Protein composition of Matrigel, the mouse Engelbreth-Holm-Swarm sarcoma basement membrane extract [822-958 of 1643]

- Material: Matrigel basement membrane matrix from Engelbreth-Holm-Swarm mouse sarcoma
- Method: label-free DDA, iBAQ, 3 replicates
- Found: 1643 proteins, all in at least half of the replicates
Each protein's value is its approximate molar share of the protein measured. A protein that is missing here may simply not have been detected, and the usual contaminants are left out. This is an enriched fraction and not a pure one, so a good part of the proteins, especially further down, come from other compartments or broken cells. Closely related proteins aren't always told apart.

| rank | gene | accession | protein | share (ppm) | found in | known location |
| --- | --- | --- | --- | --- | --- | --- |
| 822 | Tpp1 | O89023 | Tripeptidyl-peptidase 1 | 31 | 3/3 | lysosome and melanosome |
| 823 | C4bpa | P08607 | C4b-binding protein | 31 | 3/3 | secreted |
| 824 | Srprb | P47758 | Signal recognition particle receptor subunit beta | 31 | 3/3 | endoplasmic reticulum |
| 825 | Ap1m1/Ap1m2 | P35585 | AP-1 complex subunit mu-1 | 30 | 3/3 | Golgi and cytoplasmic vesicle |
| 826 | Ctnnd1 | P30999 | Catenin delta-1 | 30 | 3/3 | cell junction and adherens junction |
| 827 | Rbm27 | Q5SFM8 | RNA-binding protein 27 | 30 | 3/3 | cytoplasm and nucleus |
| 828 | Pfdn6 | Q03958 | Prefoldin subunit 6 | 30 | 3/3 |  |
| 829 | Ndufv2 | Q9D6J6 | NADH dehydrogenase [ubiquinone] flavoprotein 2, mitochondrial | 30 | 3/3 | mitochondrion |
| 830 | Pdlim1 | O70400 | PDZ and LIM domain protein 1 | 30 | 3/3 | cytoplasm and cytoskeleton |
| 831 | H1-4 | P43274 | Histone H1.4 | 30 | 3/3 | nucleus and chromosome |
| 832 | Ipo7 | Q9EPL8 | Importin-7 | 30 | 3/3 | cytoplasm and nucleus |
| 833 | Sf3b6 | P59708 | Splicing factor 3B subunit 6 | 30 | 2/3 | nucleus |
| 834 | Tox4/Tox3 | Q8BU11 | TOX high mobility group box family member 4 | 30 | 2/3 | nucleus and chromosome |
| 835 | Afdn | Q9QZQ1 | Afadin | 30 | 3/3 | cell junction and adherens junction |
| 836 | Park7 | Q99LX0 | Parkinson disease protein 7 homolog | 29 | 3/3 | cell membrane and cytoplasm |
| 837 | Ndufa12 | Q7TMF3 | NADH dehydrogenase [ubiquinone] 1 alpha subcomplex subunit 12 | 29 | 2/3 | mitochondrion |
| 838 | Cpn2 | Q9DBB9 | Carboxypeptidase N subunit 2 | 29 | 3/3 | secreted |
| 839 | Rbm22 | Q8BHS3 | Pre-mRNA-splicing factor RBM22 | 29 | 3/3 | nucleus and cytoplasm |
| 840 | Msn/Rdx/Ezr | P26041 | Moesin | 29 | 2/3 | cell membrane and cytoplasm |
| 841 | Atp6v1a | P50516 | V-type proton ATPase catalytic subunit A | 29 | 3/3 | cytoplasm and cytosol |
| 842 | Mrpl53 | Q9D1H8 | Large ribosomal subunit protein mL53 | 29 | 2/3 | mitochondrion |
| 843 | Klf5 | Q9Z0Z7 | Krueppel-like factor 5 | 29 | 3/3 | nucleus |
| 844 | Kpna2 | P52293 | Importin subunit alpha-1 | 29 | 3/3 | cytoplasm and nucleus |
| 845 | Strn3 | Q9ERG2 | Striatin-3 | 29 | 3/3 | cytoplasm and membrane |
| 846 | Hsd17b4 | P51660 | Peroxisomal multifunctional enzyme type 2 | 29 | 3/3 | peroxisome |
| 847 | Dnajc7 | Q9QYI3 | DnaJ homolog subfamily C member 7 | 29 | 3/3 | cytoplasm and nucleus |
| 848 | Psmd13 | Q9WVJ2 | 26S proteasome non-ATPase regulatory subunit 13 | 29 | 2/3 |  |
| 849 | Clic1 | Q9Z1Q5 | Chloride intracellular channel protein 1 | 29 | 2/3 | nucleus and cytoplasm |
| 850 | Slc25a5/Slc25a4/Slc25a31 | P51881 | ADP/ATP translocase 2 | 29 | 3/3 | mitochondrion and membrane |
| 851 | Mybbp1a | Q7TPV4 | Myb-binding protein 1A | 29 | 3/3 | nucleus and nucleolus |
| 852 | H2-Q10 | P01898 | H-2 class I histocompatibility antigen, Q10 alpha chain | 28 | 3/3 | membrane |
| 853 | Psmd2 | Q8VDM4 | 26S proteasome non-ATPase regulatory subunit 2 | 28 | 3/3 |  |
| 854 | Ptpn23 | Q6PB44 | Tyrosine-protein phosphatase non-receptor type 23 | 28 | 3/3 | nucleus and cytoplasm |
| 855 | Bag6 | Q9Z1R2 | Large proline-rich protein BAG6 | 28 | 3/3 | cytoplasm and cytosol |
| 856 | Cse1l | Q9ERK4 | Exportin-2 | 28 | 3/3 | cytoplasm and nucleus |
| 857 | Emilin1 | Q99K41 | EMILIN-1 | 28 | 3/3 | secreted and extracellular space |
| 858 | Nop53 | Q8BK35 | Ribosome biogenesis protein NOP53 | 28 | 3/3 | nucleus and nucleolus |
| 859 | Atxn2 | O70305 | Ataxin-2 | 28 | 3/3 | cytoplasm |
| 860 | Mtrex | Q9CZU3 | Exosome RNA helicase MTR4 | 28 | 3/3 | nucleus and nucleoplasm |
| 861 | Cpox | P36552 | Oxygen-dependent coproporphyrinogen-III oxidase, mitochondrial | 28 | 3/3 | mitochondrion |
| 862 | Acads | Q07417 | Short-chain specific acyl-CoA dehydrogenase, mitochondrial | 28 | 3/3 | mitochondrion |
| 863 | Cdc5l | Q6A068 | Cell division cycle 5-like protein | 28 | 3/3 | nucleus and cytoplasm |
| 864 | Mdh1 | P14152 | Malate dehydrogenase, cytoplasmic | 28 | 3/3 | cytoplasm and cytosol |
| 865 | Nudt5 | Q9JKX6 | ADP-sugar pyrophosphatase | 28 | 3/3 | nucleus |
| 866 | Wdr36 | Q3TA68 | WD repeat domain 36 | 28 | 3/3 |  |
| 867 | Col6a3 | E9PWQ3 | Collagen alpha-3(VI) chain | 28 | 3/3 |  |
| 868 | Pdcd5 | P56812 | Programmed cell death protein 5 | 28 | 3/3 |  |
| 869 | Ppp1r10 | Q80W00 | Serine/threonine-protein phosphatase 1 regulatory subunit 10 | 28 | 3/3 | nucleus and chromosome |
| 870 | Pfdn1 | Q9CWM4 | Prefoldin subunit 1 | 28 | 2/3 |  |
| 871 | Top1/Top1mt | Q04750 | DNA topoisomerase 1 | 28 | 3/3 | nucleus and nucleolus |
| 872 | Mvb12b | Q6KAU4 | Multivesicular body subunit 12B | 28 | 3/3 | endosome and late endosome membrane |
| 873 | Rab11fip5 | Q8R361 | Rab11 family-interacting protein 5 | 28 | 3/3 | cytoplasm and recycling endosome membrane |
| 874 | Mrps25 | Q9D125 | Small ribosomal subunit protein mS25 | 28 | 3/3 | mitochondrion |
| 875 | Mccc2 | Q3ULD5 | Methylcrotonoyl-CoA carboxylase beta chain, mitochondrial | 27 | 3/3 | mitochondrion |
| 876 | Vps28 | Q9D1C8 | Vacuolar protein sorting-associated protein 28 homolog | 27 | 3/3 | cell membrane and late endosome membrane |
| 877 | Arg1 | Q61176 | Arginase-1 | 27 | 3/3 | cytoplasm and cytoplasmic granule |
| 878 | Ap1g1 | P22892 | AP-1 complex subunit gamma-1 | 27 | 3/3 | Golgi and cytoplasmic vesicle |
| 879 | Puf60 | Q3UEB3 | Poly(U)-binding-splicing factor PUF60 | 27 | 3/3 | nucleus |
| 880 | Supt5h | O55201 | Transcription elongation factor SPT5 | 27 | 3/3 | nucleus |
| 881 | Ppfibp1 | Q8C8U0 | Liprin-beta-1 | 27 | 3/3 | cytoplasm and cell cortex |
| 882 | Pdia5 | Q921X9 | Protein disulfide-isomerase A5 | 27 | 3/3 | endoplasmic reticulum |
| 883 | Vps35 | Q9EQH3 | Vacuolar protein sorting-associated protein 35 | 27 | 3/3 | cytoplasm and membrane |
| 884 | Ndufa10 | Q99LC3 | NADH dehydrogenase [ubiquinone] 1 alpha subcomplex subunit 10, mitochondrial | 27 | 3/3 | mitochondrion |
| 885 | Sh3glb2 | Q8R3V5 | Endophilin-B2 | 27 | 3/3 | cytoplasm |
| 886 | Bsg | P18572 | Basigin | 27 | 3/3 | cell membrane and photoreceptor inner segment |
| 887 | Ddx47 | Q9CWX9 | Probable ATP-dependent RNA helicase DDX47 | 27 | 3/3 | nucleus and nucleolus |
| 888 | Slc25a3 | Q8VEM8 | Solute carrier family 25 member 3 | 27 | 2/3 | mitochondrion |
| 889 | Cnpy2 | Q9QXT0 | Protein canopy homolog 2 | 26 | 3/3 | endoplasmic reticulum |
| 890 | Col6a1 | Q04857 | Collagen alpha-1(VI) chain | 26 | 3/3 | secreted and extracellular space |
| 891 | Sec22b | O08547 | Vesicle-trafficking protein SEC22b | 26 | 2/3 | endoplasmic reticulum and Golgi |
| 892 | Pebp1 | P70296 | Phosphatidylethanolamine-binding protein 1 | 26 | 2/3 | cytoplasm |
| 893 | Prrc2c | Q3TLH4 | Protein PRRC2C | 26 | 3/3 | cytoplasm and stress granule |
| 894 | Cdc37 | Q61081 | Hsp90 co-chaperone Cdc37 | 26 | 2/3 | cytoplasm |
| 895 | Ssb | P32067 | Lupus La protein homolog | 26 | 2/3 | nucleus |
| 896 | Gatad2b | Q8VHR5 | Transcriptional repressor p66-beta | 26 | 3/3 | nucleus and chromosome |
| 897 | Commd3 | Q63829 | COMM domain-containing protein 3 | 26 | 3/3 | cytoplasm and nucleus |
| 898 | Krr1 | Q8BGA5 | KRR1 small subunit processome component homolog | 26 | 3/3 | nucleus and nucleolus |
| 899 | Psma3 | O70435 | Proteasome subunit alpha type-3 | 26 | 2/3 | cytoplasm and nucleus |
| 900 | Islr | Q6GU68 | Immunoglobulin superfamily containing leucine-rich repeat protein | 26 | 2/3 | secreted |
| 901 | Hspa1a/Hspa1b | Q61696 | Heat shock 70 kDa protein 1A | 26 | 3/3 | cytoplasm and nucleus |
| 902 | Flot1 | O08917 | Flotillin-1 | 26 | 3/3 | cell membrane and endosome |
| 903 | Vat1 | Q62465 | Synaptic vesicle membrane protein VAT-1 homolog | 26 | 3/3 | cytoplasm and mitochondrion |
| 904 | Nup155 | Q99P88 | Nuclear pore complex protein Nup155 | 25 | 3/3 | nucleus and nuclear pore complex |
| 905 | Trip11 | E9Q512 | Thyroid hormone receptor interactor 11 | 25 | 3/3 |  |
| 906 | Atp5if1 | O35143 | ATPase inhibitor, mitochondrial | 25 | 2/3 | mitochondrion |
| 907 | Gpx7 | Q99LJ6 | Glutathione peroxidase 7 | 25 | 2/3 | secreted |
| 908 | Lman1 | Q9D0F3 | Protein ERGIC-53 | 25 | 3/3 | endoplasmic reticulum and Golgi |
| 909 | Adsl | P54822 | Adenylosuccinate lyase | 25 | 3/3 |  |
| 910 | Cstb | Q62426 | Cystatin-B | 25 | 2/3 | cytoplasm |
| 911 | Strap | Q9Z1Z2 | Serine-threonine kinase receptor-associated protein | 25 | 3/3 | cytoplasm and nucleus |
| 912 | Mrpl13 | Q9D1P0 | Large ribosomal subunit protein uL13m | 25 | 3/3 | mitochondrion |
| 913 | Cbr1 | P48758 | Carbonyl reductase [NADPH] 1 | 25 | 3/3 | cytoplasm |
| 914 | Mrpl38 | Q8K2M0 | Large ribosomal subunit protein mL38 | 25 | 3/3 | mitochondrion |
| 915 | Map4 | P27546 | Microtubule-associated protein 4 | 25 | 2/3 | cytoplasm and cytoskeleton |
| 916 | Col14a1 | Q80X19 | Collagen alpha-1(XIV) chain | 25 | 3/3 | secreted and extracellular space |
| 917 | Echs1 | Q8BH95 | Enoyl-CoA hydratase, mitochondrial | 25 | 2/3 | mitochondrion |
| 918 | Farsb | Q9WUA2 | Phenylalanine--tRNA ligase beta subunit | 25 | 3/3 | cytoplasm |
| 919 | Mbd3 | Q9Z2D8 | Methyl-CpG-binding domain protein 3 | 25 | 3/3 | nucleus and chromosome |
| 920 | Cavin1 | O54724 | Caveolae-associated protein 1 | 25 | 3/3 | membrane and caveola |
| 921 | Rere | Q80TZ9 | Arginine-glutamic acid dipeptide repeats protein | 25 | 3/3 | nucleus and pml body |
| 922 | Scaf8/Scaf4 | Q6DID3 | SR-related and CTD-associated factor 8 | 24 | 3/3 | nucleus |
| 923 | Chd4/Chd5 | Q6PDQ2 | Chromodomain-helicase-DNA-binding protein 4 | 24 | 3/3 | nucleus and cytoplasm |
| 924 | Gatad2a | Q8CHY6 | Transcriptional repressor p66 alpha | 24 | 3/3 | nucleus and chromosome |
| 925 | Vps26b | Q8C0E2 | Vacuolar protein sorting-associated protein 26B | 24 | 3/3 | cytoplasm and membrane |
| 926 | Ptbp3 | Q8BHD7 | Polypyrimidine tract-binding protein 3 | 24 | 2/3 |  |
| 927 | Reep5 | G3X8R0 | Receptor expression-enhancing protein | 24 | 2/3 |  |
| 928 | Gorasp2 | Q99JX3 | Golgi reassembly-stacking protein 2 | 24 | 2/3 | Golgi and endoplasmic reticulum |
| 929 | Glud1 | P26443 | Glutamate dehydrogenase 1, mitochondrial | 24 | 3/3 | mitochondrion and endoplasmic reticulum |
| 930 | Rbm25 | B2RY56 | RNA-binding protein 25 | 24 | 3/3 | nucleus and cytoplasm |
| 931 | Psmb6 | Q60692 | Proteasome subunit beta type-6 | 24 | 3/3 | cytoplasm and nucleus |
| 932 | Cnot8 | Q9D8X5 | CCR4-NOT transcription complex subunit 8 | 24 | 3/3 | cytoplasm and nucleus |
| 933 | Repin1 | Q5U4E2 | DNA-binding protein REPIN1 | 24 | 3/3 | nucleus and cytoplasm |
| 934 | Mcm7 | Q61881 | DNA replication licensing factor MCM7 | 24 | 3/3 | nucleus and chromosome |
| 935 | Ctsb | P10605 | Cathepsin B | 24 | 3/3 | lysosome and melanosome |
| 936 | Nxf1 | Q99JX7 | Nuclear RNA export factor 1 | 24 | 3/3 | nucleus and nucleoplasm |
| 937 | Rtn4 | Q99P72 | Reticulon-4 | 24 | 2/3 | endoplasmic reticulum and cell membrane |
| 938 | Eps15 | P42567 | Epidermal growth factor receptor substrate 15 | 24 | 3/3 | cytoplasm and cell membrane |
| 939 | Rabep1 | O35551 | Rab GTPase-binding effector protein 1 | 24 | 3/3 | cytoplasm and early endosome |
| 940 | Nup107 | Q8BH74 | Nuclear pore complex protein Nup107 | 24 | 3/3 | nucleus and nuclear pore complex |
| 941 | Kdm1a | Q6ZQ88 | Lysine-specific histone demethylase 1A | 23 | 3/3 | nucleus and chromosome |
| 942 | Txlna | Q6PAM1 | Alpha-taxilin | 23 | 2/3 |  |
| 943 | Me2 | Q99KE1 | NAD-dependent malic enzyme, mitochondrial | 23 | 3/3 | mitochondrion |
| 944 | Phb2 | O35129 | Prohibitin-2 | 23 | 3/3 | mitochondrion and cytoplasm |
| 945 | Wrnip1 | Q91XU0 | ATPase WRNIP1 | 23 | 3/3 | nucleus and cytoplasm |
| 946 | Ctbp1 | O88712 | C-terminal-binding protein 1 | 23 | 3/3 | cytoplasm and nucleus |
| 947 | Stxbp2 | Q64324 | Syntaxin-binding protein 2 | 23 | 3/3 |  |
| 948 | Septin2 | P42208 | Septin-2 | 23 | 3/3 | cytoplasm and cytoskeleton |
| 949 | Tubb2a/Tubb2b | Q7TMM9 | Tubulin beta-2A chain | 23 | 3/3 | cytoplasm and cytoskeleton |
| 950 | Gorasp1 | Q91X51 | Golgi reassembly-stacking protein 1 | 23 | 2/3 | Golgi |
| 951 | Pcmt1 | P23506 | Protein-L-isoaspartate(D-aspartate) O-methyltransferase | 23 | 3/3 | cytoplasm and cytosol |
| 952 | Kif5b/Kif5c/Kif5a | Q61768 | Kinesin-1 heavy chain | 23 | 3/3 | cytoplasm and cytoskeleton |
| 953 | P3h3 | Q8CG70 | Prolyl 3-hydroxylase 3 | 23 | 3/3 | endoplasmic reticulum |
| 954 | Mccc1 | Q99MR8 | Methylcrotonoyl-CoA carboxylase subunit alpha, mitochondrial | 23 | 3/3 | mitochondrion |
| 955 | Pdhb | Q9D051 | Pyruvate dehydrogenase E1 component subunit beta, mitochondrial | 23 | 3/3 | mitochondrion |
| 956 | Dpm1 | O70152 | Dolichol-phosphate mannosyltransferase subunit 1 | 23 | 3/3 | endoplasmic reticulum |
| 957 | Rbm17 | Q8JZX4 | Splicing factor 45 | 23 | 2/3 | nucleus |
| 958 | Cdc23 | Q8BGZ4 | Cell division cycle protein 23 homolog | 23 | 3/3 |  |